== Mus musculus Mrpl58, Large ribosomal subunit protein mL62 [Q8R035] ==

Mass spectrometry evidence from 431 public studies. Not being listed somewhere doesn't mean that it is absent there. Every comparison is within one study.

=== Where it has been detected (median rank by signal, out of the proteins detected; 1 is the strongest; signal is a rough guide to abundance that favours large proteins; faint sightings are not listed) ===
  intestinal epithelial cells — no. 1100 of 7300 (1 study)
  hepatoma cells — no. 1400 of 8600 (1 study)
  J774A.1 cells — no. 1200 of 5900 (1 study)
  cancer-associated fibroblasts — no. 1200 of 5500 (1 study)
  C2C12 myotubes — no. 1200 of 5300 (2 studies, 1000 to 1300)
  colon epithelium (Mus musculus with Citrobacter rodentium) — no. 1300 of 6300 (1 study)
  Neuro-2a cells — no. 1400 of 6900 (3 studies, 820 to 2400)
  brown adipose tissue — no. 1100 of 4600 (9 studies, middle half 1100 to 1500)
  intestinal crypts — no. 1100 of 4100 (1 study)
  B16-F10 cells — no. 1500 of 7400 (1 study)
  renal proximal tubule cells — no. 850 of 2000 (1 study)
  primary hepatocytes — no. 1300 of 4900 (2 studies, 530 to 2100)
  left ventricle — no. 1300 of 4700 (6 studies, 1100 to 1600)
  small intestine — no. 1500 of 6000 (2 studies, 630 to 2300)
  gastric epithelial cells — no. 1300 of 4400 (1 study)
  KP-1 cells — no. 1200 of 3600 (1 study)
  intestine — no. 1800 of 7600 (3 studies, 920 to 2100)
  pancreatic cancer cells — no. 1700 of 7100 (1 study)
  colon epithelial cells — no. 1600 of 5800 (4 studies, 1000 to 2900)
  right ventricle — no. 1400 of 4800 (4 studies, 1200 to 1600)
  heart — no. 1400 of 4200 (25 studies, middle half 1100 to 1800)
  cardiomyocytes — no. 1700 of 5800 (2 studies, 1200 to 2200)
  adipose tissue — no. 1800 of 6500 (1 study)
  heart left ventricle — no. 1500 of 4200 (5 studies, 1400 to 3100)
  soleus muscle — no. 1600 of 4800 (5 studies, 1400 to 2500)
  BMA3.1A7 cells — no. 1700 of 5500 (1 study)
  glomerulus — no. 1800 of 6200 (4 studies, 1300 to 2300)
  large intestine — no. 2000 of 7300 (1 study)
  hematopoietic progenitor cells — no. 1900 of 6600 (1 study)
  RAW264.7 cells — no. 1700 of 5100 (4 studies, 440 to 2800)
  small intestine epithelium — no. 1600 of 4200 (2 studies, 1500 to 1700)
  pancreas — no. 2100 of 7400 (2 studies, 720 to 3400)
  IMG microglial cells — no. 2100 of 7700 (2 studies, 1900 to 2300)
  left atrium — no. 1800 of 5300 (2 studies, 1300 to 2300)
  KPK cells — no. 1500 of 3700 (1 study)
  neuroblastoma tumor — no. 2200 of 8200 (2 studies, 2000 to 2500)
  intestinal organoids — no. 1800 of 5300 (2 studies, 1400 to 2300)
  hepatocytes — no. 1600 of 3900 (5 studies, 400 to 3300)
  quadriceps muscle — no. 1700 of 4700 (2 studies, 1000 to 2400)
  induced regulatory T cells — no. 1600 of 3800 (1 study)
  right atrium — no. 1900 of 5500 (2 studies, 1300 to 2400)
  mIMCD-3 cells — no. 1800 of 5100 (2 studies, 1500 to 2200)
  pancreatic epithelial cells — no. 1900 of 5400 (1 study)
  GT1-7 cells — no. 1700 of 4200 (1 study)
  skeletal muscle fibers — no. 1200 of 1800 (1 study)
  thymus — no. 2400 of 7800 (3 studies, 2200 to 3100)
  stomach — no. 2400 of 7700 (3 studies, 2100 to 2500)
  C2C12 cells — no. 2200 of 6100 (2 studies, 1800 to 2600)
  ML-1 cells — no. 2300 of 7000 (1 study)
  pancreatic islets — no. 2600 of 8400 (3 studies, 2200 to 5700)
  MEF cells — no. 2000 of 5100 (1 study)
  spinal cord neural stem cells — no. 2100 of 5400 (1 study)
  naive CD4+ T cells — no. 2000 of 4500 (1 study)
  muscle stem cells — no. 2500 of 6900 (1 study)
  kidney tubules — no. 2400 of 6100 (2 studies, 2000 to 2800)
  lymph node T cells — no. 2500 of 7000 (1 study)
  kidney — no. 2300 of 5800 (18 studies, middle half 1800 to 2700)
  liver — no. 2200 of 5200 (67 studies, middle half 1800 to 2500)
  bone marrow — no. 2700 of 7600 (2 studies, 2100 to 3300)
  diaphragm — no. 2400 of 6100 (1 study)
  CD8+ T cells — no. 2600 of 6700 (12 studies, middle half 2400 to 3000)
  colon — no. 2700 of 7500 (5 studies, 2500 to 3100)
  CD4+ T cells — no. 2600 of 7100 (6 studies, 2400 to 3100)
  cardiac outflow tract — no. 2500 of 6200 (1 study)
  LLC cells — no. 2300 of 5500 (1 study)
  spermatocytes — no. 2600 of 7000 (1 study)
  tibialis anterior muscle — no. 1700 of 3000 (1 study)
  NSC-34 cells — no. 2500 of 6300 (1 study)
  heart infarct border zone — no. 1700 of 2900 (1 study)
  mast cells — no. 2600 of 6600 (1 study)
  Hoxb8 progenitor cells — no. 2200 of 4800 (1 study)
  jejunum — no. 2400 of 5400 (3 studies, 1900 to 3700)
  blastocyst — no. 2100 of 4400 (3 studies, 1500 to 2800)
  B16 cells — no. 2400 of 5600 (1 study)
  immortalized bone marrow-derived macrophages — no. 2300 of 5100 (3 studies, 1100 to 3000)
  NIH-3T3 cells — no. 2700 of 6800 (3 studies, 2400 to 3300)
  gastrocnemius muscle — no. 2100 of 4100 (3 studies, 1900 to 2200)
  spinal cord stem cell cultures — no. 2300 of 4900 (1 study)
  pluripotent stem cells — no. 2800 of 7000 (1 study)
  forebrain excitatory neurons — no. 2300 of 4700 (1 study)
  muscle-tendon junction — no. 1900 of 3400 (1 study)
  cultured hippocampal neurons — no. 2200 of 4400 (1 study)
  primary myoblasts — no. 2400 of 5000 (2 studies, 2200 to 2600)
  muscle — no. 2000 of 3500 (1 study)
  marginal zone B cells — no. 2400 of 4900 (1 study)
  splenic marginal zone B cells — no. 2400 of 4900 (1 study)
  skeletal muscle — no. 2100 of 3800 (8 studies, middle half 1700 to 2200)
  embryonic fibroblasts — no. 2800 of 6600 (16 studies, middle half 2000 to 3400)
  primary neurons — no. 3300 of 9200 (1 study)
  bone marrow-derived macrophages — no. 2800 of 6300 (6 studies, 1900 to 3800)
  osteoclasts — no. 2100 of 3500 (1 study)
  cerebellum — no. 2800 of 6500 (4 studies, 2400 to 4500)
  gonadal adipose tissue — no. 2800 of 6400 (1 study)
  cortical neurons — no. 2800 of 6000 (5 studies, 2300 to 3300)
  dorsal root ganglion — no. 3200 of 7900 (3 studies)
  spleen — no. 3200 of 7800 (8 studies, middle half 2500 to 4100)
  fibroblasts — no. 3200 of 7900 (1 study)
  N9 microglia — no. 2900 of 6300 (1 study)
  femur — no. 2900 of 6200 (1 study)
  MIN6 cells — no. 3300 of 8300 (1 study)
  pancreatic cancer organoids — no. 2600 of 5100 (1 study)
  BV-2 cells — no. 3100 of 7100 (2 studies, 2800 to 3400)
  cerebral cortex — no. 3100 of 6900 (6 studies, 1800 to 4600)
  lung adenocarcinoma cells — no. 2800 of 5500 (1 study)
  activated CD4+ T cells — no. 2600 of 4600 (2 studies, 2400 to 2700)
  sperm — no. 2500 of 4200 (1 study)
  striatum — no. 3100 of 6700 (4 studies, 2800 to 4200)
  Y1 cells — no. 2200 of 3400 (1 study)
  Pfa1 cells — no. 2500 of 4100 (1 study)
  macrophages — no. 2900 of 5500 (2 studies, 2800 to 2900)
  pelvis — no. 3000 of 6100 (1 study)
  thoracic aorta — no. 3500 of 7900 (1 study)
  somites — no. 3400 of 7500 (1 study)
  mixed forebrain culture — no. 2300 of 3300 (1 study)
  hippocampus — no. 3100 of 6000 (13 studies, middle half 2800 to 3400)
  visceral adipose tissue — no. 3700 of 8700 (1 study)
  subcutaneous adipose tissue — no. 3700 of 8700 (1 study)
  brain endothelial cells — no. 3400 of 7200 (1 study)
  small cell lung cancer cells — no. 3000 of 5700 (1 study)
  colon (Mus musculus with Citrobacter rodentium) — no. 2800 of 4700 (1 study)
  CLU177 cells — no. 2600 of 4100 (1 study)
  epididymal white adipose tissue — no. 3200 of 6200 (3 studies, 3000 to 5000)
  embryonic stem cells — no. 3000 of 5300 (19 studies, middle half 2500 to 3200)
  brain — no. 3200 of 6100 (21 studies, middle half 2500 to 3800)
  T-cell blasts — no. 2600 of 4100 (1 study)
  kidney medullary cells — no. 2700 of 4200 (1 study)
  midbrain — no. 2900 of 5100 (1 study)
  anterior presomitic mesoderm — no. 3600 of 7500 (1 study)
  T cells — no. 3200 of 5700 (2 studies, 2500 to 3800)
  CGR8 cells — no. 3200 of 6000 (1 study)
  peritoneal exudate cells — no. 2900 of 4700 (1 study)
  tenocytes — no. 3300 of 6200 (1 study)
  subcutaneous white adipose tissue — no. 3500 of 7100 (2 studies, 3100 to 4000)
  kidney glomerulus — no. 3900 of 8800 (1 study)
  lung tumor — no. 3100 of 5500 (1 study)
  activated B cells — no. 3700 of 7800 (2 studies, 3300 to 4100)
  head — no. 3200 of 5800 (1 study)
  prefrontal cortex — no. 3400 of 6400 (1 study)
  hippocampal neurons — no. 3600 of 7300 (2 studies, 3500 to 3700)
  reprogrammed hepatocytes — no. 2600 of 3800 (1 study)
  blood progenitor cells — no. 3900 of 8300 (1 study)
  neural stem cells — no. 3400 of 6500 (2 studies, 2700 to 4100)
  cultured microglia — no. 3600 of 7000 (1 study)
  forearm bone — no. 3400 of 6400 (1 study)
  posterior presomitic mesoderm — no. 3700 of 7400 (1 study)
  distal colon — no. 3300 of 6000 (1 study)
  Hepa 1-6 cells — no. 3800 of 7800 (1 study)
  E0771 cells — no. 3300 of 6000 (1 study)
  proximal colon — no. 3300 of 5900 (1 study)
  activated splenocytes — no. 3100 of 5000 (1 study)
  cytotoxic T cells — no. 3500 of 6600 (5 studies, 2900 to 3900)
  retinal progenitor cells — no. 3000 of 4700 (1 study)
  MII oocytes — no. 3200 of 5200 (2 studies, 2900 to 3500)
  late 1-cell embryo — no. 3200 of 5200 (2 studies, 2900 to 3500)
  peritoneal mast cells — no. 3000 of 4700 (1 study)
  Ba/F3 cells — no. 3200 of 5300 (2 studies, 3000 to 3400)
  Th17 cells — no. 3500 of 6000 (1 study)
  bEnd.3 cells — no. 3200 of 5300 (2 studies, 2800 to 3700)
  astrocytes — no. 3700 of 6800 (2 studies, 2400 to 5000)
  gonadal white adipocytes — no. 3900 of 7600 (1 study)
  gastruloids — no. 3200 of 5000 (1 study)
  microglia — no. 3600 of 6100 (4 studies, 2600 to 5600)
  hypothalamus — no. 3600 of 6200 (4 studies, 2200 to 4300)
  LM3 cells — no. 3500 of 5800 (1 study)
  thalamus — no. 4400 of 8800 (1 study)
  ileum — no. 3700 of 6100 (1 study)
  iKras PDAC cells — no. 3400 of 5100 (1 study)
  spermatogonia — no. 4100 of 7300 (1 study)
  embryo — no. 3500 of 5400 (2 studies, 3500 to 3600)
  retina — no. 3800 of 6100 (3 studies, 2400 to 5200)
  splenic red pulp macrophages — no. 3900 of 6400 (1 study)
  glomeruli — no. 4800 of 9700 (1 study)
  γδT17 cells — no. 3800 of 6100 (1 study)
  podocytes — no. 4300 of 7400 (1 study)
  lung — no. 4500 of 8200 (6 studies, 2100 to 5700)
  MutuDC cells — no. 4000 of 6400 (1 study)
  sciatic nerve — no. 4300 of 7100 (2 studies, 4000 to 4600)
  Th2 cells — no. 4300 of 7200 (1 study)
  MH22a cells — no. 4100 of 6300 (1 study)
  bone marrow inflammatory monocytes — no. 4200 of 6700 (1 study)
  ovary — no. 4600 of 7900 (1 study)
  AML cells — no. 3900 of 5600 (1 study)
  B cells — no. 4200 of 6500 (3 studies, 2300 to 4300)
  embryo head — no. 4500 of 7400 (1 study)
  cortical astrocytes — no. 4300 of 6500 (1 study)
  round spermatids — no. 4600 of 7000 (1 study)
  peritoneal macrophages — no. 4500 of 6800 (1 study)
  testis — no. 5000 of 8400 (3 studies, 3300 to 5600)
  spinal cord macrophages — no. 5100 of 8400 (1 study)
  forebrain — no. 4900 of 7600 (1 study)

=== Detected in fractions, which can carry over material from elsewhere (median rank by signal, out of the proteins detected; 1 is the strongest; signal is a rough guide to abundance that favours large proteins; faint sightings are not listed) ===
  macrophages, ribosomes — no. 350 of 1400 (1 study)
  kidney, nuclear extract — no. 960 of 7200 (1 study)
  stem cells, chromatin — no. 800 of 4300 (1 study)
  heart, mitochondria — no. 590 of 2200 (2 studies, 330 to 840)
  neocortex, 80S ribosomes — no. 630 of 2200 (1 study)
  brown adipocytes, mitochondria — no. 920 of 3200 (1 study)
  brown adipose tissue, mitochondria — no. 1100 of 4300 (1 study)
  small intestinal epithelial cells, membranes — no. 1300 of 6400 (1 study)
  hepatic stellate cells, membranes — no. 1100 of 3900 (1 study)
  mesothelial cells, membranes — no. 1300 of 6000 (1 study)
  liver, nuclear extract — no. 1600 of 6500 (1 study)
  embryonic stem cells, nucleus — no. 1700 of 6700 (1 study)
  bone marrow, membranes — no. 2000 of 8500 (1 study)

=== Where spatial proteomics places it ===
  mitochondrion — cortical neurons, liver, E14TG2a cells

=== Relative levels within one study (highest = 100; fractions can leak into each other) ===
  left ventricle 100, right ventricle 92, right atrium 41, left atrium 40
  kidney 100, thymus 32, lung 29, spleen 23
  blastocyst 100, morula 57, 8-cell embryo 47, late 2-cell embryo 33, down to 4-cell embryo 30
  kidney 100, liver 90, brain 52
  small intestine 100, heart 64, large intestine 36, liver 34, down to lung 12
  dorsal spinal cord 100, dorsal root ganglion 99, paw skin 42, sciatic nerve 39
  fractions of 4T1 cells: motile vesicles 100, blebbisomes 65, 2800 g pellet 20, large extracellular vesicles 5

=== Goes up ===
  primary B cells from mouse lymph nodes, activated in culture | LPS + IL-4 stimulation vs naive | 2.8× (n=3)
  primary B cells from mouse lymph nodes | activated vs naive | 3× (n=3)
  B cells purified from lymph nodes of adult C57BL/6 mice | anti-CD40 (40 h) vs naive | 1.8× (n=3)
  B cells purified from lymph nodes of adult C57BL/6 mice | anti-CD40 + IL-4 (40 h) vs naive | 2.1× (n=3)
  B cells purified from lymph nodes of adult C57BL/6 mice | anti-IgM (40 h) vs naive | 2.4× (n=3)
  B cells purified from lymph nodes of adult C57BL/6 mice | anti-IgM + anti-CD40 (40 h) vs naive | 2.4× (n=3); this study has 2 more such comparisons
  biceps femoris muscle of young mice | voluntary wheel running vs sedentary, male mice at ZT4 | 1.6× (n=3)
  blastocysts from C57BL/6J female x PWK/PhJ male mice, cultured in vitro from 8-cell embryos vs full-grown oocytes of C57BL/6J female mice | blastocyst vs full-grown oocyte | quantified only in Blastocyst (n=2)
  primary CD4+ T cells from mice transduced with an empty vector | CD3/CD28 activation for 48 h vs non-stimulated, empty vector | 1.7× (n=4)
  mouse embryonic fibroblasts and early iPSC colonies during reprogramming with Yamanaka factors | CYLD-deficient vs wild-type, day 4 of reprogramming | 1.8× (n=3)
  immortalized mouse embryonic fibroblasts | Lonp1 siRNA knockdown (48 h) vs non-targeting siRNA | quantified only in LONP1 KD (n=3)
  gastrocnemius muscle of adult male mice | COX10 knockout vs wild type | 3× (n=3)
  heart of young mice | cardiac-specific Cox10 knockout vs wild type | 1.3× (n=5)
  Percoll-purified mitochondria from hearts of mice | Lrpprc knockout vs control | 1.6× (n=3)
  immortalized mouse macrophages with CRISPR MARCKS knockout | LPS (24 h) vs untreated, in MARCKS knockout cells | 2.2× (n=3)
  kidney of C57BL/6J mice | 4 weeks vs 1 week of age | 1.6× (n=10)
  liver of mice | liver-specific Lonp1 knockout vs wild type | 2.7× (n=3)
  subcutaneous white adipose tissue of male C57BL/6J mice | cold (5 °C) vs thermoneutral (30 °C), 3 weeks | 3.7× (n=5)
  testes of adult mice | Mov10l1 conditional knockout vs littermate control | 4.8× (n=5)

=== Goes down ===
  C2C12 mouse myotubes | sorafenib vs DMSO | 2× (n=3)
  CD8 T cells from spleen of mice | Ant2 knockout vs wild type | quantified only in Wild type (n=5)
  isolated colonic epithelial cells of mice | Citrobacter rodentium infection (14 days) vs uninfected, in epithelial Dhps-deleted mice | 2.2× (n=3)
  isolated colonic epithelial cells of mice | epithelial Dhps deletion vs floxed control, both infected with Citrobacter rodentium | 2.1× (n=3)
  cultured mouse cells with wild-type ZNG1 | Beng50 vs untreated, wild-type cells | quantified only in WT untreated (n=4)
  in vitro activated cytotoxic T lymphocytes from mouse, maintained in IL-2 | Usp30 knockout vs wild type, IL-2 maintained | 6.2× (n=4)
  in vitro activated cytotoxic T lymphocytes from mouse, maintained in IL-2 | Usp30 knockout vs wild type, both restimulated with anti-CD3 for 4.5 h | 5.2× (n=4)
  in vitro activated cytotoxic T lymphocytes from mouse, maintained in IL-2 | Usp30 knockout vs wild type, both restimulated with anti-CD3 for 4.5 h plus cycloheximide | 14× (n=4)
  ZFP143-FKBP knock-in E14 mouse embryonic stem cells | dTAG-V1 (24 h) vs DMSO | 1.5× (n=4)
  ultrapure mitochondria isolated from hearts of 17-week-old mice | Ssbp1 knockout vs control | 2.1× (n=5)
  heart tissue of mice | heterozygous Chchd10 mutant knock-in vs wild type | 1.4× (n=4)
  Percoll-purified mitochondria from hearts of mice | Polrmt knockout vs control | 3.9× (n=9)
  left ventricular heart tissue of mice with cardiomyocyte-selective Rhot1/2 deletion or controls | cardiomyocyte Rhot1/2 knockout vs control, at 4 weeks of age | 1.4× (n=6)
  liver tissue of adult male C57BL/6N mice on a chow diet | IMT vs vehicle, both on a chow diet | 2.9× (n=3)
  liver tissue of adult male C57BL/6N mice on a high-fat diet | IMT vs vehicle, both on a high-fat diet | 3× (n=3)
  ultrapure mitochondria isolated from liver of adult male C57BL/6N mice on a chow diet | IMT vs vehicle, both on a chow diet | 3.4× (n=3)
  ultrapure mitochondria isolated from liver of adult male C57BL/6N mice on a high-fat diet | IMT vs vehicle, both on a high-fat diet | 2.8× (n=3)
  cytoplasmic fraction of livers from 3-month-old C57BL/6 mice | hepatocyte-specific Atg7 knockout vs control | 1.5×
  matrix vesicles isolated from extracellular matrix of MC3T3-E1 mouse osteoblast cultures | day 21 vs day 7 of osteogenic differentiation | 1.9× (n=3)
  oocytes isolated from mouse ovaries | postnatal day 15 vs day 10 | 3.9× (n=6)
  skeletal muscle of C57BL/6N mice | CAG-TFAM overexpression vs control | 4.1× (n=4)
  sorted male germ cells from mouse testis | zygotene vs leptotene spermatocytes | 2.2× (n=3)
  sorted male germ cells from mouse testis | early diplotene vs late pachytene spermatocytes | 1.9× (n=3)

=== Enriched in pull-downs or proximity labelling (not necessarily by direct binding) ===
  phagosome lumen proximity-labeling pull-downs from immortalized mouse bone marrow-derived macrophages | HRP-coated E. coli phagosome labeling vs unlabeled E. coli control | quantified only in HRP E. coli (n=3)

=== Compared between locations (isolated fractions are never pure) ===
  extracellular vesicles from mouse 4T1 breast cancer cells | MoVes vs large EVs | 16× higher (n=3)
  Mus musculus | kidney vs brain | 1.9× higher (n=2)
  Mus musculus nuclear extract | kidney vs liver, ZT4 | 2× higher (n=3)
  Mus musculus nuclear extract | kidney vs liver, ZT7 | 1.9× higher (n=3)
  heart tissue of mice | left atrium vs left ventricle | 2× lower (n=3)
  Mus musculus | liver vs brain | 1.7× higher (n=2)
  Mus musculus | lung vs kidney | 4× lower (n=3)
  Mus musculus nuclear extract | lung vs liver, ZT7 | 2.3× lower (n=3)
  Mus musculus nuclear extract | lung vs liver, ZT10 | 2.7× lower (n=3)
  mouse neural stem cells | nucleus vs cytosol | 1.9× higher (n=4)
  heart tissue of mice | right atrium vs right ventricle | 2.3× lower (n=3)
  Mus musculus | epithelial cell-enriched fraction vs whole jejunum tissue | 1.7× higher (n=9)